## Whole-cell proteome of cultured human cells carrying an RPS2–M.EcoGII fusion construct, DMSO vehicle [1-231 of 8098]

Human cells were engineered to carry a doxycycline-inducible fusion of the bacterial N6-adenosine methyltransferase M.EcoGII to the small ribosomal subunit protein RPS2 (uS5). The aim is to write methyl marks onto transcripts as they are translated, so that ribosome engagement can be recorded. These cells were given DMSO as a vehicle control, and total protein was extracted with RIPA buffer and sonication for label-free proteomics.

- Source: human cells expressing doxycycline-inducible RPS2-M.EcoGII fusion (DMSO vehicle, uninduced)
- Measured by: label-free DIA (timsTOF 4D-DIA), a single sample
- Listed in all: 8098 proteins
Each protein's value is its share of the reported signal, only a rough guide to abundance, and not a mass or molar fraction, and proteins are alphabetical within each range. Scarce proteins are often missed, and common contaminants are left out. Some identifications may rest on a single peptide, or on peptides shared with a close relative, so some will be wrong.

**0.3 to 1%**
- Actin, cytoplasmic 1 (ACTB/ACTG1)
- Creatine kinase B-type (CKB)
- Elongation factor 2 (EEF2)
- Glyceraldehyde-3-phosphate dehydrogenase (GAPDH)
- Histone H1.3 (H1-3/H1-4/H1-2)
- Histone H2A.Z (H2AZ1/H2AZ2)
- Histone H2B type F-S (H2BC12L/H2BC14/H2BC18/…)
- Histone H3.3 (H3-3A/H3-7/H3C1/…)
- Histone H4 (H4C1)
- Heterogeneous nuclear ribonucleoproteins C1/C2 (HNRNPC)
- Heat shock protein HSP 90-alpha (HSP90AA1)
- Heat shock cognate 71 kDa protein (HSPA8/HSPA2)
- L-lactate dehydrogenase A chain (LDHA)
- L-lactate dehydrogenase B chain (LDHB)
- Nucleoside diphosphate kinase A (NME1/NME2P1/NME2)
- Pyruvate kinase PKM (PKM)
- Peptidyl-prolyl cis-trans isomerase A (PPIA)
- Peroxiredoxin-1 (PRDX1)
- GTP-binding nuclear protein Ran (RAN)
- Large ribosomal subunit protein uL23 (RPL23A)
- Small ribosomal subunit protein uS5 (RPS2)
- Small ribosomal subunit protein eS25 (RPS25)
- Ubiquitin-ribosomal protein eS31 fusion protein (RPS27A)
- Small ribosomal subunit protein eS4, X isoform (RPS4X/RPS4Y2)
- Tubulin alpha-4A chain (TUBA4A/TUBA1B/TUBA1C/…)

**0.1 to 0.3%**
- Adenylosuccinate synthetase isozyme 2 (ADSS2)
- Adenosylhomocysteinase (AHCY)
- Adenylate kinase 2, mitochondrial (AK2)
- Fructose-bisphosphate aldolase A (ALDOA)
- Annexin A2 (ANXA2/ANXA2P2)
- Annexin A5 (ANXA5)
- ADP-ribosylation factor 3 (ARF3/ARF1)
- Rho GDP-dissociation inhibitor 1 (ARHGDIA)
- ATP synthase F(1) complex subunit alpha, mitochondrial (ATP5F1A)
- ATP synthase F(1) complex subunit beta, mitochondrial (ATP5F1B)
- B-cell receptor-associated protein 31 (BCAP31)
- Mitotic checkpoint protein BUB3 (BUB3)
- Calnexin (CANX)
- T-complex protein 1 subunit gamma (CCT3)
- T-complex protein 1 subunit delta (CCT4)
- T-complex protein 1 subunit epsilon (CCT5)
- T-complex protein 1 subunit zeta (CCT6A)
- T-complex protein 1 subunit eta (CCT7)
- T-complex protein 1 subunit theta (CCT8)
- Citrate synthase, mitochondrial (CS)
- Exportin-2 (CSE1L)
- Nucleolar RNA helicase 2 (DDX21)
- ATP-dependent RNA helicase DDX3Y (DDX3Y/DDX3X)
- Probable ATP-dependent RNA helicase DDX5 (DDX5)
- ATP-dependent DNA/RNA helicase DHX36 (DHX36)
- Elongation factor 1-delta (EEF1D)
- Elongation factor 1-gamma (EEF1G)
- Eukaryotic translation initiation factor 2 subunit 3B (EIF2S3B/EIF2S3)
- Eukaryotic translation initiation factor 3 subunit B (EIF3B)
- Eukaryotic initiation factor 4A-I (EIF4A1/EIF4A2)
- Eukaryotic initiation factor 4A-III (EIF4A3)
- Alpha-enolase (ENO1)
- Ezrin (EZR/RDX/MSN)
- Fatty acid synthase (FASN)
- Ubiquitin-like FUBI-ribosomal protein eS30 fusion protein (FAU)
- Putative histone H2B type 2-C (H2BC20P/H2BC21/H2BC17/…)
- Histone deacetylase 2 (HDAC2)
- Heterogeneous nuclear ribonucleoprotein A1-like 3 (HNRNPA1L3/HNRNPA1)
- Heterogeneous nuclear ribonucleoproteins A2/B1 (HNRNPA2B1)
- Heterogeneous nuclear ribonucleoprotein A3 (HNRNPA3)
- Heterogeneous nuclear ribonucleoprotein D0 (HNRNPD)
- Heterogeneous nuclear ribonucleoprotein D-like (HNRNPDL)
- Heterogeneous nuclear ribonucleoprotein H (HNRNPH1)
- Heterogeneous nuclear ribonucleoprotein K (HNRNPK)
- Heterogeneous nuclear ribonucleoprotein M (HNRNPM)
- Heterogeneous nuclear ribonucleoprotein R (HNRNPR)
- Heterogeneous nuclear ribonucleoprotein U (HNRNPU)
- Heat shock protein HSP 90-beta (HSP90AB1)
- Endoplasmin (HSP90B1/HSP90B2P)
- Heat shock 70 kDa protein 1A (HSPA1A/HSPA1B/HSPA1L)
- Endoplasmic reticulum chaperone BiP (HSPA5)
- 60 kDa heat shock protein, mitochondrial (HSPD1)
- Far upstream element-binding protein 2 (KHSRP)
- Lamin-B1 (LMNB1)
- Core histone macro-H2A.1 (MACROH2A1)
- Malignant T-cell-amplified sequence 1 (MCTS1/MCTS2)
- Malate dehydrogenase, mitochondrial (MDH2)
- C-1-tetrahydrofolate synthase, cytoplasmic (MTHFD1)
- Nucleolin (NCL)
- Putative nucleoside diphosphate kinase (NME2P1/NME2)
- Non-POU domain-containing octamer-binding protein (NONO)
- Ornithine aminotransferase, mitochondrial (OAT)
- Proliferation-associated protein 2G4 (PA2G4)
- Polyadenylate-binding protein 3 (PABPC3/PABPC1)
- Bifunctional phosphoribosylaminoimidazole carboxylase/phosphoribosylaminoimidazole succinocarboxamide synthetase (PAICS)
- Poly [ADP-ribose] polymerase 1 (PARP1)
- Poly(rC)-binding protein 1 (PCBP1)
- Poly(rC)-binding protein 2 (PCBP2/PCBP1/PCBP3)
- Protein disulfide-isomerase A3 (PDIA3)
- Phosphatidylethanolamine-binding protein 1 (PEBP1)
- Profilin-1 (PFN1)
- D-3-phosphoglycerate dehydrogenase (PHGDH)
- Plastin-3 (PLS3)
- Inorganic pyrophosphatase 2, mitochondrial (PPA2)
- Peroxiredoxin-6 (PRDX6)
- Pre-mRNA-processing factor 19 (PRPF19)
- PC4 and SFRS1-interacting protein (PSIP1)
- Proteasome subunit alpha type-1 (PSMA1)
- Proteasome subunit alpha type-3 (PSMA3)
- Ras-related C3 botulinum toxin substrate 2 (RAC2/RAC3/RAC1)
- Small ribosomal subunit protein RACK1 (RACK1)
- Rho-related GTP-binding protein RhoC (RHOC/RHOB/RHOA)
- Large ribosomal subunit protein uL16 (RPL10/RPL10L)
- Large ribosomal subunit protein uL1 (RPL10A)
- Large ribosomal subunit protein uL5 (RPL11)
- Large ribosomal subunit protein eL13 (RPL13)
- Putative ribosomal protein uL13-like (RPL13AP3/RPL13A)
- Large ribosomal subunit protein eL15 (RPL15)
- Large ribosomal subunit protein uL22 (RPL17)
- Large ribosomal subunit protein eL18 (RPL18)
- Large ribosomal subunit protein eL20 (RPL18A)
- Large ribosomal subunit protein eL22 (RPL22)
- Large ribosomal subunit protein eL24 (RPL24)
- Large ribosomal subunit protein uL24 (RPL26/RPL26L1)
- Large ribosomal subunit protein eL27 (RPL27)
- Large ribosomal subunit protein uL15 (RPL27A)
- Large ribosomal subunit protein uL29 (RPL35)
- Large ribosomal subunit protein eL36 (RPL36)
- Large ribosomal subunit protein uL4 (RPL4)
- Large ribosomal subunit protein eL6 (RPL6)
- Large ribosomal subunit protein uL30 (RPL7)
- Large ribosomal subunit protein eL8 (RPL7A)
- Large ribosomal subunit protein uL2 (RPL8)
- Large ribosomal subunit protein uL10 (RPLP0)
- Small ribosomal subunit protein eS10 (RPS10)
- Small ribosomal subunit protein uS17 (RPS11)
- Small ribosomal subunit protein eS12 (RPS12)
- Small ribosomal subunit protein uS15 (RPS13)
- Small ribosomal subunit protein uS11 (RPS14)
- Small ribosomal subunit protein uS8 (RPS15A)
- Small ribosomal subunit protein uS9 (RPS16)
- Small ribosomal subunit protein uS13 (RPS18)
- Small ribosomal subunit protein eS19 (RPS19)
- Small ribosomal subunit protein uS10 (RPS20)
- Small ribosomal subunit protein eS26 (RPS26/RPS26P11)
- Small ribosomal subunit protein eS28 (RPS28)
- Small ribosomal subunit protein uS3 (RPS3)
- Small ribosomal subunit protein eS1 (RPS3A)
- Small ribosomal subunit protein uS7 (RPS5)
- Small ribosomal subunit protein eS6 (RPS6)
- Small ribosomal subunit protein eS7 (RPS7)
- Small ribosomal subunit protein eS8 (RPS8)
- Small ribosomal subunit protein uS2B (RPSA2/RPSA)
- SERPINE1 mRNA-binding protein 1 (SERBP1)
- Probable helicase senataxin (SETX)
- Splicing factor, proline- and glutamine-rich (SFPQ)
- Serine hydroxymethyltransferase, mitochondrial (SHMT2)
- Solute carrier family 25 member 3 (SLC25A3)
- ADP/ATP translocase 3 (SLC25A6/SLC25A5/SLC25A4/…)
- Small nuclear ribonucleoprotein Sm D2 (SNRPD2)
- Serine/arginine-rich splicing factor 1 (SRSF1)
- Serine/arginine-rich splicing factor 2 (SRSF2)
- Serine/arginine-rich splicing factor 3 (SRSF3)
- Serine/arginine-rich splicing factor 6 (SRSF6)
- Single-stranded DNA-binding protein, mitochondrial (SSBP1)
- Stress-induced-phosphoprotein 1 (STIP1)
- Spermatid perinuclear RNA-binding protein (STRBP/ILF3)
- Tubulin-specific chaperone A (TBCA)
- T-complex protein 1 subunit alpha (TCP1)
- Transketolase (TKT)
- Triosephosphate isomerase (TPI1)
- Transcription intermediary factor 1-beta (TRIM28)
- Tubulin beta chain (TUBB/TUBB4B/TUBB4A)
- Tubulin beta-4A chain (TUBB4A)
- Ubiquitin-like modifier-activating enzyme 1 (UBA1)
- Synaptic vesicle membrane protein VAT-1 homolog (VAT1)
- Transitional endoplasmic reticulum ATPase (VCP)
- Vimentin (VIM)
- Y-box-binding protein 1 (YBX1)
- 14-3-3 protein epsilon (YWHAE)
- 14-3-3 protein theta (YWHAQ)
- 14-3-3 protein zeta/delta (YWHAZ)

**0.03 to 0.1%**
- ATP-citrate synthase (ACLY)
- Activator of 90 kDa heat shock protein ATPase homolog 1 (AHSA1)
- Basigin (BSG)
- T-complex protein 1 subunit beta (CCT2)
- Chloride intracellular channel protein 1 (CLIC1)
- Cytochrome c oxidase subunit 4 isoform 1, mitochondrial (COX4I1)
- Dolichyl-diphosphooligosaccharide--protein glycosyltransferase 48 kDa subunit (DDOST)
- ATP-dependent RNA helicase A (DHX9)
- Eukaryotic translation initiation factor 3 subunit E (EIF3E)
- S-formylglutathione hydrolase (ESD)
- Fatty acid-binding protein 5 (FABP5)
- Flap endonuclease 1 (FEN1)
- Peptidyl-prolyl cis-trans isomerase FKBP4 (FKBP4)
- Filamin-A (FLNA)
- Neutral alpha-glucosidase AB (GANAB)
- Rab GDP dissociation inhibitor beta (GDI2)
- Heat shock 70 kDa protein 4 (HSPA4)
- Stress-70 protein, mitochondrial (HSPA9)
- Interleukin enhancer-binding factor 2 (ILF2)
- Importin subunit alpha-1 (KPNA2)
- DNA replication licensing factor MCM6 (MCM6)
- Malate dehydrogenase, cytoplasmic (MDH1)
- Protein disulfide-isomerase A4 (PDIA4)
- Prohibitin 1 (PHB1)
- Peptidyl-prolyl cis-trans isomerase B (PPIB)
- Phosphoserine aminotransferase (PSAT1)
- Proteasome subunit alpha type-4 (PSMA4)
- Proteasome subunit alpha type-7 (PSMA7)
- Proteasome subunit beta type-1 (PSMB1)
- Ras-related protein Rab-1A (RAB1A)
- Ran-specific GTPase-activating protein (RANBP1)
- RNA-binding motif protein, X chromosome (RBMX/RBMXL1)
- Regulator of chromosome condensation (RCC1)
- RNA-binding protein with serine-rich domain 1 (RNPS1)
- Large ribosomal subunit protein uL11 (RPL12)
- Large ribosomal subunit protein uL14 (RPL23)
- Large ribosomal subunit protein eL28 (RPL28)
- Large ribosomal subunit protein eL29 (RPL29)
- Large ribosomal subunit protein eL30 (RPL30)
- Large ribosomal subunit protein eL31 (RPL31)
- Dolichyl-diphosphooligosaccharide--protein glycosyltransferase subunit 1 (RPN1)
- Small ribosomal subunit protein eS27 (RPS27/RPS27L)
- Ribosomal L1 domain-containing protein 1 (RSL1D1)
- RuvB-like 1 (RUVBL1)
- RuvB-like 2 (RUVBL2)
- Staphylococcal nuclease domain-containing protein 1 (SND1)
- U2 small nuclear ribonucleoprotein A' (SNRPA1)
- Serine/arginine-rich splicing factor 7 (SRSF7)
- Lamina-associated polypeptide 2, isoform alpha (TMPO)
- DNA topoisomerase 1 (TOP1)
- Elongation factor Tu, mitochondrial (TUFM)
- Non-selective voltage-gated ion channel VDAC1 (VDAC1)
- Y-box-binding protein 3 (YBX3)
- BUB3-interacting and GLEBS motif-containing protein ZNF207 (ZNF207)

Histones, actin, tubulin, glycolytic enzymes (LDHA, LDHB, PKM, GAPDH, ALDOA, ENO1), translation factors, chaperones, hnRNPs and many ribosomal proteins lead the list, as expected for a proliferating cultured cell line. Values are each protein's share of total signal, not absolute amounts. The RPS2 signal cannot separate the endogenous protein from any fusion that is present. Several entries are multi-gene groups that share peptides with close paralogues, so the listed gene may not be the one actually expressed.